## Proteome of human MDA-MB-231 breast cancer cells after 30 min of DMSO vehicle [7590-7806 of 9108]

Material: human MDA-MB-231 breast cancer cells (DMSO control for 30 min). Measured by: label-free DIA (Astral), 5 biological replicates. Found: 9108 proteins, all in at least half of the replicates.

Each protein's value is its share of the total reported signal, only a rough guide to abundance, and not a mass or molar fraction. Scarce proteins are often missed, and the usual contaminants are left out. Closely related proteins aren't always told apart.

7590. WD repeat-containing protein 7 (WDR7)  2.2 ppm
7591. Transcription factor IIIA (GTF3A)  2.2 ppm
7592. Coiled-coil domain-containing protein 71L (CCDC71L)  2.2 ppm
7593. Beta-galactosidase-1-like protein 2 (GLB1L2)  2.2 ppm, seen in 4 of 5
7594. Proton-coupled zinc antiporter SLC30A5 (SLC30A5)  2.2 ppm
7595. Fanconi anemia group G protein (FANCG)  2.2 ppm
7596. UBX domain-containing protein 2A (UBXN2A)  2.2 ppm
7597. Serine/threonine-protein kinase haspin (HASPIN)  2.2 ppm
7598. POC1 centriolar protein homolog A (POC1A)  2.2 ppm
7599. EEF1A lysine methyltransferase 1 (EEF1AKMT1)  2.2 ppm
7600. Neuferricin (CYB5D2)  2.2 ppm
7601. Protein SYS1 homolog (SYS1)  2.2 ppm, seen in 4 of 5
7602. Mediator of RNA polymerase II transcription subunit 26 (MED26)  2.2 ppm
7603. Connector enhancer of kinase suppressor of ras 1 (CNKSR1)  2.2 ppm
7604. FYVE, RhoGEF and PH domain-containing protein 3 (FGD3)  2.2 ppm, seen in 3 of 5
7605. Carboxypeptidase N catalytic chain (CPN1)  2.2 ppm
7606. Cyclic AMP-responsive element-binding protein 3-like protein 1 (CREB3L1)  2.2 ppm
7607. GTP-binding protein 8 (GTPBP8)  2.1 ppm
7608. C2 domain-containing protein 2 (C2CD2)  2.1 ppm
7609. Zinc finger C4H2 domain-containing protein (ZC4H2)  2.1 ppm
7610. Sorting nexin-13 (SNX13)  2.1 ppm
7611. Phosphatidylcholine:ceramide cholinephosphotransferase 1 (SGMS1)  2.1 ppm
7612. Perilipin-2 (PLIN2)  2.1 ppm
7613. SUN domain-containing ossification factor (SUCO)  2.1 ppm
7614. ER lumen protein-retaining receptor 3 (KDELR3)  2.1 ppm, seen in 4 of 5
7615. Kelch-like protein 15 (KLHL15)  2.1 ppm
7616. Phosphatase and actin regulator 2 (PHACTR2)  2.1 ppm
7617. E3 ubiquitin-protein ligase CHFR (CHFR)  2.1 ppm
7618. AP-4 complex accessory subunit RUSC2 (RUSC2)  2.1 ppm
7619. Collagen alpha-3(VI) chain (COL6A3)  2.1 ppm
7620. TBC1 domain family member 1 (TBC1D1)  2.1 ppm
7621. Leucine-rich repeat-containing protein 75A (LRRC75A)  2.1 ppm
7622. Dedicator of cytokinesis protein 6 (DOCK6)  2.1 ppm
7623. Histone-lysine N-methyltransferase MECOM (MECOM)  2.1 ppm
7624. CDGSH iron-sulfur domain-containing protein 3, mitochondrial (CISD3)  2.1 ppm
7625. Spindle and centriole-associated protein 1 (SPICE1)  2.1 ppm
7626. DnaJ homolog subfamily C member 14 (DNAJC14)  2.1 ppm
7627. Probable RNA-binding protein 23 (RBM23)  2.1 ppm
7628. Coiled-coil domain-containing protein 126 (CCDC126)  2.1 ppm
7629. Axin-1 (AXIN1)  2.1 ppm
7630. Cyclin-dependent kinase 4 inhibitor D (CDKN2D)  2.1 ppm
7631. DNA-binding protein SATB2 (SATB2)  2.1 ppm
7632. Manganese-dependent ADP-ribose/CDP-alcohol diphosphatase (ADPRM)  2.1 ppm
7633. DNA endonuclease RBBP8 (RBBP8)  2.1 ppm
7634. Ganglioside-induced differentiation-associated protein 2 (GDAP2)  2.1 ppm
7635. Protein FAM219A (FAM219A)  2.1 ppm
7636. F-box only protein 6 (FBXO6)  2.1 ppm
7637. Histone-lysine N-methyltransferase SETMAR (SETMAR)  2.1 ppm
7638. Protein EURL homolog (EURL)  2.1 ppm
7639. Coiled-coil domain-containing protein 117 (CCDC117)  2.1 ppm
7640. 5-phosphohydroxy-L-lysine phospho-lyase (PHYKPL)  2.1 ppm, seen in 4 of 5
7641. Alsin (ALS2)  2.1 ppm
7642. NHL repeat-containing protein 3 (NHLRC3)  2.1 ppm
7643. DNA-(apurinic or apyrimidinic site) endonuclease 2 (APEX2)  2.1 ppm
7644. Securin (PTTG1)  2.1 ppm
7645. F-box only protein 4 (FBXO4)  2.1 ppm, seen in 4 of 5
7646. Chromodomain-helicase-DNA-binding protein 6 (CHD6)  2.1 ppm
7647. Centrosomal protein of 152 kDa (CEP152)  2.1 ppm
7648. Ligand-dependent nuclear receptor corepressor-like protein (LCORL)  2.1 ppm
7649. SS18-like protein 2 (SS18L2)  2.1 ppm
7650. Plexin-D1 (PLXND1)  2.1 ppm
7651. Male-specific lethal 1 homolog (MSL1)  2.1 ppm
7652. Aprataxin and PNK-like factor (APLF)  2.1 ppm
7653. Dual specificity protein kinase CLK4 (CLK4)  2.1 ppm
7654. Phorbol-12-myristate-13-acetate-induced protein 1 (PMAIP1)  2.1 ppm, seen in 4 of 5
7655. U11/U12 small nuclear ribonucleoprotein 35 kDa protein (SNRNP35)  2.1 ppm
7656. 3-hydroxy-3-methylglutaryl-coenzyme A reductase (HMGCR)  2.1 ppm
7657. Microtubule-associated protein tau (MAPT)  2.1 ppm
7658. Protein rogdi homolog (ROGDI)  2.1 ppm
7659. Cytoplasmic phosphatidylinositol transfer protein 1 (PITPNC1)  2.1 ppm
7660. Vasoactive intestinal polypeptide receptor 1 (VIPR1)  2.1 ppm
7661. CST complex subunit STN1 (STN1)  2.1 ppm
7662. Acyl-CoA dehydrogenase family member 10 (ACAD10)  2.1 ppm
7663. Leukemia inhibitory factor (LIF)  2.1 ppm
7664. Serine/threonine-protein kinase/endoribonuclease IRE1 (ERN1)  2.1 ppm
7665. SEC14 domain and spectrin repeat-containing protein 1 (SESTD1)  2.1 ppm
7666. ATP-dependent DNA helicase DDX11 (DDX11)  2 ppm
7667. DnaJ homolog subfamily C member 24 (DNAJC24)  2 ppm
7668. GA-binding protein subunit beta-2 (GABPB2)  2 ppm
7669. Proton-coupled folate transporter (SLC46A1)  2 ppm
7670. E3 ubiquitin-protein ligase TRIM37 (TRIM37)  2 ppm
7671. D-2-hydroxyglutarate dehydrogenase, mitochondrial (D2HGDH)  2 ppm
7672. Dual specificity protein phosphatase 10 (DUSP10)  2 ppm
7673. Mucolipin-1 (MCOLN1)  2 ppm
7674. Thiamine transporter 1 (SLC19A2)  2 ppm, seen in 4 of 5
7675. Mitogen-activated protein kinase kinase kinase 11 (MAP3K11)  2 ppm
7676. Protein FAM76A (FAM76A)  2 ppm
7677. Coiled-coil domain-containing protein 190 (CCDC190)  2 ppm, seen in 4 of 5
7678. Sentrin-specific protease 8 (SENP8)  2 ppm
7679. Pleckstrin homology domain-containing family S member 1 (PLEKHS1)  2 ppm
7680. DGAT1/2-independent enzyme synthesizing storage lipids (TMEM68)  2 ppm
7681. Probable E3 ubiquitin-protein ligase HERC1 (HERC1)  2 ppm
7682. Clathrin coat assembly protein AP180 (SNAP91)  2 ppm, seen in 4 of 5
7683. Protein THEMIS2 (THEMIS2)  2 ppm
7684. E3 ubiquitin-protein ligase Jade-2 (JADE2)  2 ppm
7685. Inhibitor of Bruton tyrosine kinase (IBTK)  2 ppm
7686. Cyclin-dependent kinase inhibitor 3 (CDKN3)  2 ppm
7687. Centrosomal protein of 112 kDa (CEP112)  2 ppm
7688. Methyl-CpG-binding domain protein 4 (MBD4)  2 ppm
7689. Transmembrane protein 135 (TMEM135)  2 ppm
7690. Carbohydrate sulfotransferase 12 (CHST12)  2 ppm
7691. Septin-5 (SEPTIN5)  2 ppm
7692. P-selectin glycoprotein ligand 1 (SELPLG)  2 ppm
7693. Cytochrome c oxidase subunit 8A, mitochondrial (COX8A)  2 ppm
7694. Claudin-2 (CLDN2)  2 ppm
7695. Transmembrane protein 177 (TMEM177)  2 ppm
7696. Transmembrane protein 102 (TMEM102)  2 ppm
7697. Cytosolic endo-beta-N-acetylglucosaminidase (ENGASE)  2 ppm
7698. Centrosomal protein CCDC61 (CCDC61)  2 ppm
7699. Protein angel homolog 2 (ANGEL2)  2 ppm
7700. PX domain-containing protein 1 (PXDC1)  2 ppm
7701. Ephrin type-A receptor 4 (EPHA4)  2 ppm
7702. Solute carrier family 35 member G2 (SLC35G2)  2 ppm
7703. Transcription factor HIVEP2 (HIVEP2)  2 ppm
7704. Zinc finger CCHC domain-containing protein 10 (ZCCHC10)  2 ppm
7705. DNA damage-regulated autophagy modulator protein 2 (DRAM2)  2 ppm
7706. Protein C3orf33 (C3orf33)  2 ppm
7707. Coiled-coil domain-containing protein 138 (CCDC138)  1.9 ppm
7708. CTD nuclear envelope phosphatase 1 (CTDNEP1)  1.9 ppm
7709. Cystatin-F (CST7)  1.9 ppm, seen in 4 of 5
7710. Transmembrane protein 186 (TMEM186)  1.9 ppm
7711. Adenosine 3'-phospho 5'-phosphosulfate transporter 2 (SLC35B3)  1.9 ppm
7712. Amyloid-beta A4 precursor protein-binding family A member 3 (APBA3)  1.9 ppm
7713. Protein FAM204A (FAM204A)  1.9 ppm
7714. Endonuclease V (ENDOV)  1.9 ppm
7715. P2X purinoceptor 4 (P2RX4)  1.9 ppm
7716. YY1-associated protein 1 (YY1AP1)  1.9 ppm
7717. Roquin-2 (RC3H2)  1.9 ppm
7718. ATP-binding cassette sub-family C member 5 (ABCC5)  1.9 ppm
7719. ADP-ribosylation factor-like protein 5A (ARL5A)  1.9 ppm
7720. Glycerol-3-phosphate acyltransferase 1, mitochondrial (GPAM)  1.9 ppm
7721. Platelet-activating factor acetylhydrolase 2, cytoplasmic (PAFAH2)  1.9 ppm
7722. CASP8-associated protein 2 (CASP8AP2)  1.9 ppm
7723. Nuclear receptor coactivator 1 (NCOA1)  1.9 ppm
7724. UBX domain-containing protein 8 (UBXN8)  1.9 ppm
7725. HLA class I histocompatibility antigen, alpha chain F (HLA-F)  1.9 ppm
7726. Reticulon-2 (RTN2)  1.9 ppm
7727. Peroxisome assembly protein 12 (PEX12)  1.9 ppm
7728. Tetratricopeptide repeat protein 28 (TTC28)  1.9 ppm
7729. Fas-activated serine/threonine kinase (FASTK)  1.9 ppm
7730. Protein tyrosine phosphatase domain-containing protein 1 (PTPDC1)  1.9 ppm
7731. 2-oxoglutarate and iron-dependent oxygenase JMJD4 (JMJD4)  1.9 ppm
7732. Bifunctional 3'-5' exonuclease/ATP-dependent helicase WRN (WRN)  1.9 ppm
7733. Neuronal growth regulator 1 (NEGR1)  1.9 ppm, seen in 4 of 5
7734. CKLF-like MARVEL transmembrane domain-containing protein 4 (CMTM4)  1.9 ppm
7735. Ankyrin repeat domain-containing protein 11 (ANKRD11)  1.9 ppm
7736. Transcription factor 19 (TCF19)  1.9 ppm
7737. Desmocollin-2 (DSC2)  1.9 ppm, seen in 4 of 5
7738. Zinc finger protein 292 (ZNF292)  1.9 ppm
7739. Zinc finger MIZ domain-containing protein 2 (ZMIZ2)  1.9 ppm
7740. Clathrin heavy chain 2 (CLTCL1)  1.9 ppm
7741. Histone-lysine N-methyltransferase, H3 lysine-36 specific (NSD1)  1.9 ppm
7742. Zinc finger protein 639 (ZNF639)  1.9 ppm
7743. Solute carrier family 25 member 44 (SLC25A44)  1.9 ppm
7744. ELL-associated factor 1 (EAF1)  1.9 ppm
7745. Neutral alpha-glucosidase C (GANC)  1.9 ppm
7746. Zinc finger protein Pegasus (IKZF5)  1.9 ppm
7747. Renal cancer differentiation gene 1 protein (C4orf46)  1.9 ppm
7748. Dipeptidyl peptidase 8 (DPP8)  1.9 ppm
7749. GON-4-like protein (GON4L)  1.9 ppm
7750. TBC domain-containing protein kinase-like protein (TBCK)  1.9 ppm
7751. Capping protein-inhibiting regulator of actin dynamics (CRACD)  1.9 ppm
7752. Protein YIPF2 (YIPF2)  1.9 ppm
7753. Zinc finger protein 367 (ZNF367)  1.9 ppm, seen in 3 of 5
7754. Mothers against decapentaplegic homolog 1 (SMAD1)  1.9 ppm
7755. E3 SUMO-protein ligase PIAS4 (PIAS4)  1.9 ppm
7756. DNA-directed RNA polymerase III subunit RPC7 (POLR3G)  1.9 ppm
7757. Transmembrane protein 50A (TMEM50A)  1.9 ppm
7758. Ubiquitin carboxyl-terminal hydrolase 54 (USP54)  1.9 ppm
7759. Cyclic GMP-AMP phosphodiesterase SMPDL3A (SMPDL3A)  1.9 ppm
7760. KAT8 regulatory NSL complex subunit 3 (KANSL3)  1.9 ppm
7761. 1-acyl-sn-glycerol-3-phosphate acyltransferase delta (AGPAT4)  1.9 ppm
7762. Protein S100-A14 (S100A14)  1.9 ppm, seen in 3 of 5
7763. tRNA-uridine aminocarboxypropyltransferase 2 (DTWD2)  1.9 ppm
7764. Forkhead box protein J2 (FOXJ2)  1.9 ppm
7765. Probable C-mannosyltransferase DPY19L4 (DPY19L4)  1.9 ppm
7766. Zinc fingers and homeoboxes protein 2 (ZHX2)  1.9 ppm
7767. Centrobin (CNTROB)  1.9 ppm
7768. Matrix metalloproteinase-15 (MMP15)  1.9 ppm, seen in 3 of 5
7769. Kelch repeat and BTB domain-containing protein 6 (KBTBD6)  1.9 ppm
7770. Acyl-CoA-binding domain-containing protein 4 (ACBD4)  1.8 ppm
7771. Transmembrane protein 131-like (TMEM131L)  1.8 ppm
7772. Zinc finger protein 460 (ZNF460)  1.8 ppm
7773. Motile sperm domain-containing protein 1 (MOSPD1)  1.8 ppm
7774. Multivesicular body subunit 12B (MVB12B)  1.8 ppm
7775. Zinc finger and BTB domain-containing protein 2 (ZBTB2)  1.8 ppm
7776. Mitogen-activated protein kinase-binding protein 1 (MAPKBP1)  1.8 ppm
7777. Pleckstrin homology domain-containing family M member 1 (PLEKHM1)  1.8 ppm
7778. Platelet-derived growth factor receptor beta (PDGFRB)  1.8 ppm
7779. Serine/threonine-protein kinase Sgk3 (SGK3)  1.8 ppm
7780. Tubulointerstitial nephritis antigen-like (TINAGL1)  1.8 ppm
7781. FH1/FH2 domain-containing protein 3 (FHOD3)  1.8 ppm
7782. Tubulin gamma-2 chain (TUBG2)  1.8 ppm
7783. Transcription termination factor 1 (TTF1)  1.8 ppm
7784. Sesquipedalian-1 (PHETA1)  1.8 ppm
7785. X-linked retinitis pigmentosa GTPase regulator (RPGR)  1.8 ppm
7786. Carbohydrate sulfotransferase 15 (CHST15)  1.8 ppm
7787. Serum response factor (SRF)  1.8 ppm
7788. Serologically defined colon cancer antigen 8 (SDCCAG8)  1.8 ppm
7789. Protrudin (ZFYVE27)  1.8 ppm
7790. Tetratricopeptide repeat protein 7B (TTC7B)  1.8 ppm
7791. Consortin (CNST)  1.8 ppm
7792. Apoptosis regulatory protein Siva (SIVA1)  1.8 ppm
7793. cAMP-dependent protein kinase type II-beta regulatory subunit (PRKAR2B)  1.8 ppm
7794. Kynurenine formamidase (AFMID)  1.8 ppm
7795. FYVE, RhoGEF and PH domain-containing protein 1 (FGD1)  1.8 ppm
7796. Little elongation complex subunit 2 (ICE2)  1.8 ppm
7797. Bifunctional epoxide hydrolase 2 (EPHX2)  1.8 ppm
7798. Collagen alpha-1(VIII) chain (COL8A1)  1.8 ppm
7799. DNA-directed primase/polymerase protein (PRIMPOL)  1.8 ppm
7800. Protein eva-1 homolog A (EVA1A)  1.8 ppm
7801. Inositol polyphosphate multikinase (IPMK)  1.8 ppm
7802. Centromere protein L (CENPL)  1.8 ppm
7803. RING finger protein 24 (RNF24)  1.8 ppm
7804. Transmembrane protein 51 (TMEM51)  1.8 ppm
7805. Suppressor APC domain-containing protein 2 (SAPCD2)  1.8 ppm
7806. Probable gluconokinase (IDNK)  1.8 ppm